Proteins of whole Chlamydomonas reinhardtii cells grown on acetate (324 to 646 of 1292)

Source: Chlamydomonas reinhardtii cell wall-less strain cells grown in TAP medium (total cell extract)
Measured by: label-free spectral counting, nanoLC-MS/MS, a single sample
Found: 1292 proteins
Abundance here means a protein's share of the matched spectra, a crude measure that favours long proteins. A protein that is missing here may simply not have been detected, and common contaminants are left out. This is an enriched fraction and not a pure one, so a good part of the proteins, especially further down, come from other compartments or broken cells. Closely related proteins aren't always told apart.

rank	gene name	name	abundance (%)
324	CHLRE_19g750547v5	NADH:ubiquinone reductase (non-electrogenic)	0.087
325	THI1	Thiamine thiazole synthase, chloroplastic	0.084
326	CHLRE_08g358562v5	20 kDa chaperonin, chloroplastic	0.084
327	cyc1	Cytochrome c1	0.084
328	RPL21	Ribosomal protein L21	0.084
329	CGL78	Uncharacterized protein	0.084
330	CHLRE_06g261800v5	Uncharacterized protein	0.084
331	CHLRE_07g344550v5	Phosphoglycerate dehydrogenase	0.084
332	atpE	ATP synthase epsilon chain, chloroplastic	0.084
333	EIF4E	Eukaryotic initiation factor	0.084
334	SNE1	Sugar nucleotide epimerase	0.084
335	CHLRE_06g306601v5	anthranilate synthase	0.084
336	CHLRE_02g145800v5	Malate dehydrogenase	0.084
337	NOP1	Nucleolar protein, component of C/D snoRNPs	0.084
338	SERRS2	Seryl-trna synthetase	0.084
339	CYN19-2	Peptidyl-prolyl cis-trans isomerase	0.084
340	CHLRE_03g146187v5	N-acetyl-gamma-glutamyl-phosphate reductase	0.084
341	CHLRE_06g258800v5	Pherophorin domain-containing protein	0.084
342	RPL32	Ribosomal protein L32	0.08
343	UAP56	Subunit of exon junction complex	0.08
344	CHLRE_09g416350v5	Nucleosome assembly protein	0.08
345	Cpx1	Coproporphyrinogen III oxidase	0.08
346	CHLRE_09g401886v5	PEROXIDASE_4 domain-containing protein	0.08
347	ASA7	Mitochondrial F1F0 ATP synthase associated 19.5 kDa protein	0.08
348	PRPS20	Plastid ribosomal protein S20	0.08
349	RPL35	Ribosomal protein L35	0.08
350	RPL13a	Ribosomal protein L13a	0.08
351	RAN1	GTP-binding nuclear protein	0.08
352	CHLRE_06g259100v5	Uncharacterized protein	0.08
353	CHLRE_06g275100v5	RRM domain-containing protein	0.08
354	CHLRE_03g193750v5	Aminomethyltransferase	0.08
355	FOX1	Multicopper ferroxidase	0.08
356	EIF3K	Eukaryotic translation initiation factor 3 subunit K	0.08
357	CHLRE_16g691150v5	Pyrrolo-quinoline quinone repeat domain-containing protein	0.08
358	RPS15	Ribosomal protein S15	0.08
359	RPL23	Ribosomal protein L23	0.08
360	PETE	Plastocyanin, chloroplastic	0.08
361	CGE1	GrpE protein homolog	0.08
362	CHLRE_02g090850v5	Clp R domain-containing protein	0.076
363	AAT1	Alanine aminotransferase	0.076
364	CHLRE_03g158750v5	RNA helicase	0.076
365	TOC75	75 kDa chloroplast membrane translocon	0.076
366	AGT1	Alanine-glyoxylate transaminase	0.076
367	CHLRE_10g433950v5	Cyanobacterial aminoacyl-tRNA synthetase CAAD domain-containing protein	0.076
368	PRPL6	Plastid ribosomal protein L6	0.076
369	CHLRE_03g143887v5	arginine--tRNA ligase	0.076
370	CHLRE_05g240850v5	Hydroxymethylpyrimidine phosphate synthase	0.076
371	CDPK1	Calcium-dependent protein kinase 1	0.076
372	PDS	Chloroplast phytoene desaturase	0.076
373	CHLRE_03g172000v5	3-oxoacyl-[acyl-carrier-protein] reductase	0.076
374	MTT1	Mitochondrial transcription termination factor	0.076
375	CGS1	Cystathionine gamma-synthase	0.076
376	CHLRE_13g566650v5	AMP-binding domain-containing protein	0.076
377	CHLRE_10g421700v5	Glycerol-3-phosphate dehydrogenase	0.076
378	CIS1	Citrate synthase	0.076
379	CHLRE_12g556050v5	RIBOSOMAL_L9 domain-containing protein	0.076
380	EZY22	NAD-dependent epimerase/dehydratase	0.076
381	CHLRE_03g207800v5	PKS_ER domain-containing protein	0.076
382	CHLRE_12g543350v5	S-(hydroxymethyl)glutathione dehydrogenase	0.072
383	RPL38	60S ribosomal protein L38	0.072
384	CHLRE_16g672750v5	K Homology domain-containing protein	0.072
385	RPL35a	Ribosomal protein L35a	0.072
386	RPS24	40S ribosomal protein S24	0.072
387	THF1	Inositol phosphatase-like protein	0.072
388	CHLRE_13g603900v5	B5 domain-containing protein	0.072
389	CHLRE_03g194350v5	Proton pump-interactor 1	0.072
390	ARG7	Argininosuccinate lyase	0.072
391	TEF3	Predicted protein	0.072
392	S1	Plastid ribosomal protein S1	0.072
393	CHLRE_06g310750v5	Coatomer subunit gamma	0.072
394	P23489	Ribulose bisphosphate carboxylase/oxygenase activase, chloroplastic	0.072
395	CHLRE_01g055453v5	ACT domain-containing protein	0.072
396	CHLRE_17g719900v5	CBM20 domain-containing protein	0.072
397	CHLRE_12g525200v5	Nop domain-containing protein	0.072
398	CHLRE_13g603225v5	AAA+ ATPase domain-containing protein	0.072
399	CHLRE_01g007774v5	RING-type domain-containing protein	0.072
400	PRPL4	Plastid ribosomal protein L4	0.072
401	CHLRE_12g537581v5	MGS domain-containing protein	0.072
402	CHLRE_06g255100v5	Uncharacterized protein	0.072
403	CHLRE_07g313700v5	tRNA-synt_1c domain-containing protein	0.072
404	CHLRE_11g467578v5	Ribosomal_L28e domain-containing protein	0.068
405	NUO5	NADH:ubiquinone oxidoreductase 24 kD subunit	0.068
406	TEF7	Uncharacterized protein	0.068
407	PHB2	Prohibitin	0.068
408	CCT3	T-complex protein 1 subunit gamma	0.068
409	CHLRE_12g512300v5	Lipoxygenase	0.068
410	CHLRE_03g145727v5	tyrosine--tRNA ligase	0.068
411	CHLRE_17g741450v5	Uncharacterized protein	0.068
412	CHLRE_05g245900v5	Branched-chain-amino-acid aminotransferase	0.068
413	CHLRE_03g203850v5	sulfate adenylyltransferase	0.068
414	PRPL24	Plastid ribosomal protein L24	0.068
415	CHLRE_07g338451v5	Fructose-1,6-bisphosphatase	0.068
416	CHLRE_14g614300v5	Inosine-5'-monophosphate dehydrogenase	0.068
417	CHLRE_02g142206v5	Uncharacterized protein	0.068
418	RPL30	Ribosomal protein L30	0.068
419	PMH1	Plasma membrane ATPase	0.068
420	CHLRE_03g146527v5	Aldedh domain-containing protein	0.068
421	CHLRE_03g194200v5	Pyruvate dehydrogenase E1 component subunit beta	0.068
422	PSAG	Photosystem I reaction center subunit V, chloroplastic	0.068
423	CHLRE_13g589450v5	VWFA domain-containing protein	0.068
424	CHLD	Mg-protoporphyrin IX chelatase	0.068
425	CHLRE_16g682300v5	40S ribosomal protein S26	0.068
426	GUA1	GMP synthetase	0.064
427	CHLRE_05g233900v5	L-ascorbate peroxidase	0.064
428	PSRP-3	Plastid-specific ribosomal protein 3	0.064
429	CHLRE_16g693202v5	assimilatory sulfite reductase (ferredoxin)	0.064
430	CHLRE_05g245950v5	Dynamin-related GTPase	0.064
431	CHLRE_06g284750v5	Tr-type G domain-containing protein	0.064
432	CHLRE_03g144847v5	Pyruvate kinase	0.064
433	CHLRE_02g093650v5	Rieske ferredoxin	0.064
434	CHLRE_01g044600v5	SMP-LTD domain-containing protein	0.064
435	RPL22	Ribosomal protein L22	0.064
436	CHLRE_11g467723v5	3-oxoacyl-[acyl-carrier-protein] synthase	0.064
437	CHLRE_17g726850v5	TROVE domain-containing protein	0.064
438	SHKG1	3-phosphoshikimate 1-carboxyvinyltransferase	0.064
439	RPS25	40S ribosomal protein S25	0.064
440	CHLRE_16g662702v5	RRM domain-containing protein	0.064
441	CHLRE_08g365692v5	Uncharacterized protein	0.064
442	SODA	Superoxide dismutase [Mn], mitochondrial	0.064
443	CHLRE_17g713200v5	Uncharacterized protein	0.064
444	CHLRE_07g325400v5	3-isopropylmalate dehydrogenase	0.064
445	CHLRE_14g614900v5	glutamine--tRNA ligase	0.064
446	DPD1	Diaminopimelate decarboxylase	0.064
447	RPL27	60S ribosomal protein L27	0.064
448	SQD1	UDP-sulfoquinovose synthase	0.064
449	NUO7	NADH:ubiquinone oxidoreductase 49 kD subunit	0.064
450	CHLRE_09g417200v5	Uncharacterized protein	0.064
451	CHLRE_03g193850v5	Succinate--CoA ligase	0.06
452	RABB1	Small rab-related GTPase	0.06
453	CHLRE_11g477850v5	Uncharacterized protein	0.06
454	CHLRE_16g651750v5	isoleucine--tRNA ligase	0.06
455	petD	Cytochrome b6-f complex subunit 4	0.06
456	UBI3/UBI1	Ubiquitin-ribosomal protein eL40y fusion protein	0.06
457	CHLRE_12g498500v5	PDZ domain-containing protein	0.06
458	CHLRE_06g300550v5	Uncharacterized protein	0.06
459	CCT8	T-complex protein, theta subunit	0.06
460	BTA1	Betaine lipid synthase	0.06
461	CHLRE_10g456050v5	NAD(P)H dehydrogenase (quinone)	0.06
462	COPB2	Coatomer subunit beta'	0.06
463	RPS29	Ribosomal protein S29	0.06
464	CHLRE_01g010400v5	Uncharacterized protein	0.06
465	cnapl	Chloroplast nucleosome assembly protein-like	0.06
466	RPL18	Ribosomal protein L18	0.06
467	CHLRE_02g083800v5	NAD(P)-bd_dom domain-containing protein	0.06
468	CHLRE_13g566000v5	Formate--tetrahydrofolate ligase	0.06
469	clpP	ATP-dependent Clp protease proteolytic subunit	0.06
470	ARFA1A	Small ARF-related GTPase	0.06
471	PRPL10	Plastid ribosomal protein L10	0.06
472	RPL11	Large ribosomal subunit protein uL5	0.06
473	FAB2	Plastid acyl-ACP desaturase	0.06
474	CHLRE_02g087950v5	tRNA-binding domain-containing protein	0.06
475	PRPL28	Plastid ribosomal protein L28	0.06
476	RPS15a	Ribosomal protein S15a	0.06
477	CHLRE_07g318750v5	Phosphoribosylformylglycinamidine cyclo-ligase	0.06
478	FBA1	Fructose-bisphosphate aldolase	0.06
479	EIF5A	Eukaryotic translation initiation factor 5A	0.06
480	CHLRE_12g493250v5	cGMP-dependent protein kinase	0.056
481	RPL12	Ribosomal protein L12	0.056
482	CHLRE_03g153450v5	Uncharacterized protein	0.056
483	PRPS16	Plastid ribosomal protein S16	0.056
484	PRPL13	Plastid ribosomal protein L13	0.056
485	APE2	Triose phosphate translocator	0.056
486	CHLRE_06g284900v5	Peptidyl-prolyl cis-trans isomerase	0.056
487	CCT2	T-complex protein 1, beta subunit	0.056
488	CHLRE_17g715350v5	Arf-GAP domain-containing protein	0.056
489	NUOA9	NADH:ubiquinone oxidoreductase 39 kDa subunit	0.056
490	HNR1	Heterogeneous nuclear ribonucleoprotein	0.056
491	RPS10	Ribosomal protein S10	0.056
492	ATPvE	Vacuolar ATP synthase subunit E	0.056
493	GAD1	UDP-D-glucuronic acid decarboxylase	0.056
494	CHLRE_06g278125v5	Uncharacterized protein	0.056
495	CHLRE_09g401960v5	Sulfotransferase	0.056
496	CHLRE_09g388726v5	Crossover junction endonuclease MUS81-like HHH domain-containing protein	0.056
497	CHLRE_12g523300v5	Dolichyl-diphosphooligosaccharide--protein glycosyltransferase subunit 1	0.056
498	CHLRE_17g696250v5	MI domain-containing protein	0.056
499	CHLRE_01g001100v5	Uncharacterized protein	0.056
500	GYD1	Glycolate dehydrogenase	0.056
501	CHLRE_10g444700v5	Aamy domain-containing protein	0.052
502	cox2b	Cytochrome c oxidase subunit II	0.052
503	LMR1	Chitinase-related protein	0.052
504	CHLRE_06g293582v5	Leucine--tRNA ligase	0.052
505	CHLRE_12g511850v5	Protein kinase domain-containing protein	0.052
506	CHLRE_14g630859v5	3-hydroxyisobutyrate dehydrogenase	0.052
507	CHLRE_16g688050v5	Uncharacterized protein	0.052
508	CHLRE_17g727950v5	26S proteasome non-ATPase regulatory subunit 1 homolog	0.052
509	CHLRE_14g615950v5	Elongation factor EF-3	0.052
510	TIG1	Chloroplast trigger factor	0.052
511	CHLRE_03g146247v5	NADH dehydrogenase [ubiquinone] iron-sulfur protein 4, mitochondrial	0.052
512	CHLRE_05g242300v5	Eukaryotic translation initiation factor 3 subunit 7	0.052
513	YPTC1	GTP-binding protein YPTC1	0.052
514	CHLRE_10g441200v5	HTH La-type RNA-binding domain-containing protein	0.052
515	CHLRE_07g330300v5	RRM domain-containing protein	0.052
516	CHLRE_06g280950v5	Pyruvate kinase	0.052
517	CHLRE_17g701500v5	DnaJ-like protein	0.052
518	CHLRE_12g484000v5	CoA carboxyltransferase N-terminal domain-containing protein	0.052
519	CHLRE_15g641200v5	Mitochondrial substrate carrier protein	0.052
520	PDI2	Protein disulfide isomerase	0.052
521	CHLRE_12g513150v5	DEK-C domain-containing protein	0.052
522	CHLRE_09g409350v5	Uncharacterized protein	0.052
523	CHLRE_03g145647v5	Uncharacterized protein	0.052
524	CHLRE_12g524400v5	HP domain-containing protein	0.048
525	CHLRE_14g612450v5	Ribosomal_L18e/L15P domain-containing protein	0.048
526	CHLRE_12g490000v5	S1 motif domain-containing protein	0.048
527	CHLRE_17g734548v5	pyruvate, phosphate dikinase	0.048
528	CHLRE_09g401515v5	FAD-binding FR-type domain-containing protein	0.048
529	CHLRE_09g394065v5	SAP domain-containing protein	0.048
530	Q8HEB4	Cytochrome b-c1 complex subunit Rieske, mitochondrial	0.048
531	CHLRE_09g400050v5	Uncharacterized protein	0.048
532	CHLRE_09g406050v5	CTP synthase	0.048
533	CHLRE_12g539100v5	RNA helicase	0.048
534	CHLRE_02g079700v5	aspartate carbamoyltransferase	0.048
535	CHLRE_04g225350v5	GYF domain-containing protein	0.048
536	CHLRE_10g465550v5	Clp R domain-containing protein	0.048
537	CHLRE_17g697450v5	Eukaryotic translation initiation factor 3 subunit L	0.048
538	CHLRE_16g654500v5	Eukaryotic translation initiation factor 3 subunit F	0.048
539	CHLRE_14g617826v5	Mitochondrial NADH:ubiquinone oxidoreductase 23 kDa subunit	0.048
540	CHLRE_06g261750v5	Uncharacterized protein	0.048
541	CHLRE_07g352350v5	AAA domain-containing protein	0.048
542	RPL17	Ribosomal protein L17	0.048
543	TEF14	Thylakoid lumenal protein	0.048
544	CHLRE_14g631900v5	EndoU domain-containing protein	0.048
545	CSP41a	Chloroplast stem-loop-binding protein	0.048
546	CHLRE_03g149250v5	Isocitrate lyase	0.048
547	CHLRE_06g300700v5	NAD(P)-bd_dom domain-containing protein	0.048
548	CHLRE_06g269450v5	Eukaryotic translation initiation factor 3 subunit G	0.048
549	CHLRE_16g691450v5	Uncharacterized protein	0.044
550	CHLRE_16g676197v5	26S proteasome non-ATPase regulatory subunit 2 homolog	0.044
551	GTS1	Gln-glu non-discriminatory tRNA synthetase	0.044
552	CHLRE_07g335400v5	ABC transporter domain-containing protein	0.044
553	NUO9	NADH:ubiquinone oxidoreductase ND9 subunit	0.044
554	CHLRE_16g660150v5	Ribosomal_S10 domain-containing protein	0.044
555	CHLRE_08g366400v5	Ubiquitin receptor RAD23	0.044
556	ULP1	Uncharacterized lumenal polypeptide	0.044
557	CHLRE_07g352800v5	tRNA ligase phosphodiesterase domain-containing protein	0.044
558	PRPS17	Plastid ribosomal protein S17	0.044
559	CHLM	Mg protoporphyrin IX S-adenosyl methionine O-methyl transferase	0.044
560	GSTS2	Glutathione S-transferase	0.044
561	PCR1	Pyrroline-5-carboxylate reductase	0.044
562	SUFC	Iron-sulfur cluster assembly protein	0.044
563	CLPP4	ATP-dependent Clp protease proteolytic subunit	0.044
564	SBD1	Selenium binding protein	0.044
565	PRX3	Peroxiredoxin	0.044
566	CHLRE_07g356600v5	Bifunctional lysine-specific demethylase and histidyl-hydroxylase	0.044
567	ATPvC	V-type proton ATPase subunit C	0.044
568	AGK1	Acetylglutamate kinase-like protein	0.044
569	CHLRE_01g054850v5	Uncharacterized protein	0.044
570	CHLRE_03g204601v5	PfkB domain-containing protein	0.044
571	CHLRE_09g396252v5	glutathione-disulfide reductase	0.044
572	CTH1	Magnesium-protoporphyrin IX monomethyl ester [oxidative] cyclase 2, chloroplastic	0.044
573	CHLRE_02g088600v5	ATP citrate synthase	0.044
574	CHLRE_03g150300v5	EF-hand domain-containing protein	0.044
575	MSD2	Superoxide dismutase	0.044
576	CHLRE_03g196900v5	Uncharacterized protein	0.044
577	OASTL4	Cysteine synthase	0.044
578	CPLD45	Uncharacterized protein	0.044
579	CHLRE_10g452350v5	Uncharacterized protein	0.044
580	QCR7	Cytochrome b-c1 complex subunit 7	0.044
581	CHLRE_09g395350v5	Uncharacterized protein	0.044
582	CHLRE_15g635600v5	NAC-A/B domain-containing protein	0.044
583	PCN1	Proliferating cell nuclear antigen	0.044
584	ATP5	Mitochondrial ATP synthase subunit 5, OSCP subunit	0.044
585	GUN4	Tetrapyrrole-binding protein	0.044
586	CYN20-3	Peptidyl-prolyl cis-trans isomerase	0.044
587	COX90	Cytochrome c oxidase subunit	0.044
588	CCT5	T-complex protein, epsilon subunit	0.044
589	CHLRE_01g031100v5	PDZ domain-containing protein	0.044
590	CHLRE_01g000350v5	FAD-binding FR-type domain-containing protein	0.044
591	CHLRE_02g094250v5	Mitochondrial carrier protein	0.044
592	TEF10a	Uncharacterized protein	0.044
593	CHLRE_03g177200v5	RRM domain-containing protein	0.04
594	CHLRE_06g263300v5	Peroxisomal biogenesis factor 11	0.04
595	CHLRE_08g373100v5	Cytochrome P450	0.04
596	CHLRE_12g555550v5	Gelsolin-like domain-containing protein	0.04
597	CHLRE_12g531550v5	eIF2B_5 domain-containing protein	0.04
598	P05434	Caltractin	0.04
599	CHLRE_09g392500v5	BAR domain-containing protein	0.04
600	CHLRE_01g016300v5	EF-hand domain-containing protein	0.04
601	PRPL17	Plastid ribosomal protein L17	0.04
602	CHLRE_02g088850v5	6,7-dimethyl-8-ribityllumazine synthase	0.04
603	CHLRE_09g402775v5	SPX domain-containing protein	0.04
604	CPLD48	DUF1499 domain-containing protein	0.04
605	RPL36	60S ribosomal protein L36	0.04
606	UBCX	Ubiquitin-conjugating enzyme E2	0.04
607	RPL31	Large ribosomal subunit protein eL31	0.04
608	CHLRE_06g282000v5	starch synthase	0.04
609	ZDS1	Zeta-carotene desaturase	0.04
610	PP2A1	Serine/threonine-protein phosphatase 2A 55 kDa regulatory subunit B	0.04
611	LHCBM8	Chlorophyll a-b binding protein, chloroplastic	0.04
612	PRPL19	Plastid ribosomal protein L19	0.04
613	CHLRE_09g394550v5	ribose-phosphate diphosphokinase	0.04
614	EIF3I	Eukaryotic translation initiation factor 3 subunit I	0.04
615	CHLRE_03g144967v5	AAA domain-containing protein	0.04
616	CHLRE_03g207400v5	VWFA domain-containing protein	0.04
617	petB	Cytochrome b6	0.04
618	CHLRE_03g182450v5	5,10-methylenetetrahydrofolate dehydrogenase	0.04
619	PRMT2	Protein arginine N-methyltransferase	0.04
620	CHLRE_16g680700v5	Uncharacterized protein	0.04
621	CHLRE_03g197500v5	EF-hand domain-containing protein	0.04
622	CHLRE_09g394450v5	RanBD1 domain-containing protein	0.04
623	CHLRE_15g638400v5	UspA domain-containing protein	0.04
624	CHLRE_13g572900v5	Peptidase_M3 domain-containing protein	0.04
625	RPS21	40S ribosomal protein S21	0.04
626	CHLRE_16g691000v5	Elongation factor P	0.04
627	CHLRE_14g616600v5	G domain-containing protein	0.04
628	CHLRE_02g119550v5	Uncharacterized protein	0.04
629	OTC1	Ornithine carbamoyltransferase	0.04
630	LciC	Low-CO2 inducible protein	0.04
631	ATPvA2	V-type proton ATPase subunit a	0.04
632	ADK3	Adenylate kinase 3	0.04
633	CHLRE_17g737050v5	Rab-GAP TBC domain-containing protein	0.036
634	CHLRE_17g715900v5	Bifunctional dihydrofolate reductase-thymidylate synthase	0.036
635	CHLRE_06g259150v5	Elongation factor Tu	0.036
636	CHLRE_10g428200v5	Nuclear ribonucleoprotein	0.036
637	CHLRE_11g481126v5	FAD-binding FR-type domain-containing protein	0.036
638	CHLRE_12g510450v5	40S ribosomal protein S28	0.036
639	COX4	Mitochondrial cytochrome c oxidase subunit 4, 13 kD	0.036
640	IDH1	Isocitrate dehydrogenase, NAD-dependent	0.036
641	CHLRE_09g410600v5	Protein phosphatase 2C	0.036
642	CHLRE_02g107300v5	4-hydroxy-tetrahydrodipicolinate synthase	0.036
643	CHLRE_06g279400v5	Carboxypeptidase	0.036
644	IPA1	Importin subunit alpha	0.036
645	P04352	Calmodulin	0.036
646	CHLRE_14g632775v5	PCI domain-containing protein	0.036